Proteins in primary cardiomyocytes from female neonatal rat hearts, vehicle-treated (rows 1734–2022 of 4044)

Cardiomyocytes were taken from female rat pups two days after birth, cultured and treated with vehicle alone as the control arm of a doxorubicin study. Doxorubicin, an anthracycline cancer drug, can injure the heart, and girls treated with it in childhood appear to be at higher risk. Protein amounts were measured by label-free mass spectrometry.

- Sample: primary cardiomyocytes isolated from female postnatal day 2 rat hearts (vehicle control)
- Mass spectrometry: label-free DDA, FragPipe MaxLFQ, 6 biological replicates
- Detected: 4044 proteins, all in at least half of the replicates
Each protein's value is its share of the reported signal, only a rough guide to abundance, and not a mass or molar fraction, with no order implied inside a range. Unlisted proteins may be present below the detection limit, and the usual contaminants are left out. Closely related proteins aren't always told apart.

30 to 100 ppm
- Abcb8 [Q5RKI8]
- Abcf1 [A6KT63]
- Acbd3 [A6JGH4]
- Acbd6 [A6ICY9]
- Acly [A6HJ38]
- Acp6 [F6Q1U6]
- Aga [A6JPI5]
- Akt1s1 [A6JAT3]
- Aldh3a2 [A6HF75]
- Amotl2 [G3V735]
- Ap1m1 [A6K9P8]
- Ap2m1 [A6JSB0]
- Apod [A6IRW7]
- Apoe [A6J8R8]
- App [A6JL62]
- Aqp1 [A6K0X8]
- Arl3 [A6JHM9]
- Atg3 [A6IQZ2]
- Atp2b1 [A6IG74]
- Atp2b4 [A6IC90]
- Atp6v1f [A6IED7]
- Bat2 [A6KTV9]
- Bcas2 [A6K3K8]
- Bgn [A6KRY1]
- Bin1 [A6J2Q7]
- Blmh [A6HGW8]
- Blvra [F7EW70]
- Bpnt2 [D4AD37]
- Bub3 [A0A0G2JU63]
- C1h19orf33 [A6J9Q2]
- Camk1 [A6IBQ6]
- Camk2d [A6HVK8]
- Ccdc141 [A6HMI7]
- Ccdc51 [A6I3B5]
- Celf1 [A6HN95]
- Cfdp1 [A6IZB0]
- Chmp1b [A6IXT6]
- Chmp3 [A6IA80]
- Chp1 [A6HPF8]
- Clns1a [F7FFE2]
- Cnpy4 [B1WC84]
- Coa7 [A6JYU7]
- Col3a1 [A6INT2]
- Col5a1 [A6JTM0]
- Col6a1 [A6JKB7]
- Colgalt1 [F6T463]
- Commd9 [F7F1B8]
- Cops3 [A6HF17]
- Cox20 [A6JGE3]
- Cpped1 [A6K4G7]
- Csnk2a1 [A6KHM3]
- Cst3 [A6K7D9]
- Ctbp1 [A6IK67]
- Ctla2a [A6KAE9]
- Ctsh [A6I215]
- Cttnbp2nl [A6K3Q5]
- Dap3 [A6J6B2]
- Dcps [Q3B8P4]
- Ddx39a [A6IYD0]
- Ddx6 [A6J406]
- Dhfr [B0BMV8]
- Dhrs4 [Q8VID1]
- Dnajb1 [B0K030]
- Dnajb12 [A6K3V6]
- Dnajc19 [A6IHT7]
- Dnajc5 [A6KLZ8]
- Dncli2 [A6JXV8]
- Dpm3 [A6J6D9]
- Dr1 [A6KPG5]
- Dst_predicted [A6IN98]
- Dtna [A6J2I4]
- Dynll2 [A6HHW6]
- Ecsit [A6JNY0]
- Edc4 [A6IYT6]
- Eftud2 [A6HJN1]
- Eif3m [A6HNV6]
- Emc10 [A6JAP9]
- Enpp1 [A6JUK6]
- Epb41l2 [A6KU04]
- Epm2aip1 [A6I3J2]
- Epn1 [A6KNR8]
- Epn2 [A6HF84]
- Erc1 [A6IL87]
- Erlin2 [B5DEH2]
- Fahd1 [A6HCX6]
- Fam3c [A6IE67]
- Fam50a [A6KRQ9]
- Farslb [A6JW62]
- Fblim1 [A6ITU3]
- Fen1 [Q5XIP6]
- Filip1l [A6IQM5]
- Fyco1 [A6I4C6]
- Galnt1 [A6J2K1]
- Gata4 [A6K6F9]
- Gatd1 [A6HXV9]
- Gba1 [B2RYC9]
- Gbe1 [A6K4X8]
- Gcsh [A6IZG4]
- Ghitm [A6K9J5]
- Gigyf2 [A6JWM3]
- Gipc1 [A6IYD6]
- Glod5 [A6KP59]
- Gmpr [A6J720]
- Golga4 [A6I3U3]
- Golgb1 [A6IRA0]
- Gps1 [A6HLJ9]
- Gtf2f1 [A6KQT3]
- Hagh [A6HCX7]
- Hdac2 [A6KID6]
- Hdac6 [A6KP61]
- Hddc2 [A6JUR8]
- Hdgfl2 [A6KR02]
- Hmgcl [A6IT78]
- Hmgn1 [A6KPS4]
- Hnrnpul2 [A6HZV0]
- Hnrpr [A6ITA9]
- Homer1 [A6I4T1]
- Hp1bp3 [A6ITG0]
- Hyi [A6JZG7]
- Ide [A6I165]
- Ier3ip1 [A6KMT4]
- Igf2bp3 [A6K0K4]
- Ilf2 [A0A0G2K368]
- Ilf3 [A6JNR5]
- Ipo4 [A6KH24]
- Isca2 [A6JDY3]
- Itga2 [A6I5T2]
- Itgb2 [A0A9K3Y824]
- Klhl40 [A6I459]
- Lamc2 [A6ICU7]
- Lamtor2 [A6J687]
- Lars [A6J3J8]
- Lbh [A6HA07]
- Lta4h [A6IFY4]
- Luzp1 [A6ITB5]
- Lxn [A6J5L5]
- Mapkapk2 [A0A8I5Y100]
- Mapre2 [A6J2I8]
- Mars1 [A6HQU9]
- Metap1 [A6HW35]
- Mff [A6JWA5]
- Mrpl1 [B5DER4]
- Mrpl17 [A6I7N9]
- Mrpl53 [B2RYW4]
- Mrps35 [A6IN39]
- Mrps7 [A6HKP1]
- Mrps9 [F7FN10]
- Myg1 [Q641W2]
- Myom1 [A6KF96]
- Naa10 [A6KRT5]
- Nagk [A6IAP9]
- Naxd [A6IWP6]
- Ndufaf1 [A6HPG9]
- Ndufaf3 [A6I367]
- Necap1 [A6ILG2]
- Nectin2 [A6J8U5]
- Nfs1 [M0RAW3]
- Nherf2 [A6HCU6]
- Nol3 [A6IYN0]
- Nploc4 [A6HLC6]
- Nup153 [A6J711]
- Nup54 [A6KK71]
- Nup93 [A6JY69]
- Ogfr [A6KM90]
- Osbp [A6I0C1]
- Otulin [A6JMX8]
- Oxsr1 [A6I3V9]
- Parp1 [A6JGH1]
- Pcp4l1 [B1WC83]
- Pdlim7 [A6KAR4]
- Pecam [A6HK49]
- Pex14 [A6IU93]
- Pfkl [A6JK50]
- Phldb1 [A6J408]
- Pigs [A6HH43]
- Plaa [A6JRG3]
- Pld3 [A6J9D6]
- Plod3 [A6J056]
- Pmpca [F7F3I1]
- Pnkd [A6JVT5]
- Polr1e [A0A9K3Y7A9]
- Ppih [A6JZN2]
- Ppp1r12c [A6KNL5]
- Ppp1r14c [A6KIK0]
- Ppp1r2 [A6IRX4]
- Ppp3ca [A6HVZ5]
- Ppp6r3 [A6HYL0]
- Pqbp1 [A6KP66]
- Prkar2b [A6HB59]
- Prnp [A6HQE9]
- Prpf19 [A6I070]
- Prpf40a [A6JF33]
- Prps1 [A6HLR9]
- Psmd5 [A6JUD4]
- Puf60 [A6HS56]
- Pym1 [A6KSI6]
- Rab21 [A6IGK5]
- Rabep1 [A6HGA2]
- Rabggtb [A0A8I6GFF2]
- Rae1 [A6KKY5]
- Ranbp3 [A6KQV8]
- Rbm10 [A6JZT5]
- Rbm14 [A6HYZ2]
- Rbm25 [A6JDQ4]
- Rbx1 [A6HT00]
- rCG_20822 [A6JE69]
- rCG_26319 [A6HM46]
- rCG_26626 [A6HPV6]
- rCG_29232 [A6K8G1]
- rCG_30071 [A6IL10]
- rCG_30766 [A6ISL4]
- rCG_33529 [A6HIL3]
- rCG_38031 [A6IV36]
- rCG_38907 [A6KLA8]
- rCG_46520 [A6IDJ5]
- rCG_47218 [A6I0R7]
- rCG_55996 [A6IAZ6]
- rCG_60064 [A6HR61]
- rCG_60791 [A6JJL5]
- Rcsd1 [A6IDH9]
- RGD1304783 [A6K881]
- RGD1305362_predicted [A6HEP3]
- RGD1562563_predicted [A6K0K5]
- RGD1564625_predicted [A6JH75]
- Rnf114 [A6JXK5]
- Rnf13 [A6JVH0]
- Rock1 [A6KND9]
- Rpl27a [A6I7W7]
- Rprd1b [A6JWU8]
- Rrp9 [F7EPW8]
- Saa3 [A6JBC5]
- Sart1 [A6HZ46]
- Sdc4 [A6JX82]
- Sec24c [F7ET87]
- Sec61a1 [A6IB45]
- Sf3b6 [A6HAJ3]
- Skic8 [A6J4M6]
- Slain2 [A6JD58]
- Slc2a1 [A6JZL0]
- Slc7a5 [A6IZQ4]
- Smarcc1 [A6I3D4]
- Smarce1 [A6HIW9]
- Smim26 [A6K766]
- Snap29 [Q5BIZ8]
- Snrpd1 [F7F176]
- Snta1 [A6KHY5]
- Snx18 [A6I5R6]
- Spag7 [A6HG90]
- Srp54 [A6HBL6]
- Srp68 [A0A9K3Y7M4]
- Stim1 [A6I736]
- Stt3a [A6KRN0]
- Stt3b [A0A9K3Y857]
- Supt4h1 [F7F5Z5]
- Surf4 [A6JTJ4]
- Swap70 [A6I811]
- Syap1 [A6K2N4]
- Synm [A6JBT8]
- Tex264 [A6I2U9]
- Thoc7 [A6K075]
- Timm17b [A6KP64]
- Tmco1 [A6IDL2]
- Tmem126a [A6I639]
- Tollip [A6HY26]
- Top1 [A6JWZ1]
- Tor1aip2 [A6ID01]
- Tpd52 [A6IH66]
- Tsg101 [A6JBD7]
- Twf2 [M0RAP2]
- Txlnb [A6JP90]
- U2af2 [A6KNR7]
- Uba5 [A6I2L1]
- Ube2z [A6HIC8]
- Ubfd1 [A6I8V8]
- Ubl5 [A9UMW0]
- Ubqln2 [A6KL57]
- Ubtf [A6HJI3]
- Ubxn4 [A6IBW9]
- Umps [A0A8I6A354]
- Uqcc3 [A6HZW7]
- Usp15 [A6HQN9]
- Vcan [A6I4N2]
- Vps26b [M0R4K2]
- Vps37c [M0R461]
- Wbp11 [A6IMI5]
- Yipf4 [A6H9Y0]
- Ythdf3 [A6IH98]
- Zfp207 [A6HHB3]
- Zwint [A6JKM9]